anon-WO02059370.13 (Carboxypeptidase) in Drosophila melanogaster [Q9VDT5]

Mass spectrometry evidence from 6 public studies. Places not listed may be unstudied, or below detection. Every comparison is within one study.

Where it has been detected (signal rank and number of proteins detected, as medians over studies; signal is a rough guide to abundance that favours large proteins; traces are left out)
• flight muscle [no. 370 of 2200 (1 study)]
• prepupa [no. 750 of 6900 (1 study)]
• whole body [no. 770 of 4300 (2 studies, 760 to 770)]
• larva [no. 1100 of 5100 (2 studies, 980 to 1100)]
• head [no. 1200 of 5100 (2 studies)]

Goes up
• fat body of third instar Drosophila melanogaster larvae; POLγ exonuclease-deficient mtDNA mutator vs tamas wild-type control: 2.6-fold (n=4)
• whole third instar Drosophila melanogaster larvae; POLγ exonuclease-deficient mtDNA mutator vs tamas wild-type control: 1.6-fold (n=4)